**Bacillus subtilis estA (Carboxylesterase)**

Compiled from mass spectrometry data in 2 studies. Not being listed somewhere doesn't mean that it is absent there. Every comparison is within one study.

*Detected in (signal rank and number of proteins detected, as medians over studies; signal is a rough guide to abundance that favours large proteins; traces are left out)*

spores: rank 400 of 1800 (1 study)

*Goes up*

20 h vs 8 h of biofilm growth [pellicle biofilm of Bacillus subtilis NCIB 3610]: 20× (n=3)
32 h vs 8 h of biofilm growth [pellicle biofilm of Bacillus subtilis NCIB 3610]: 54× (n=3)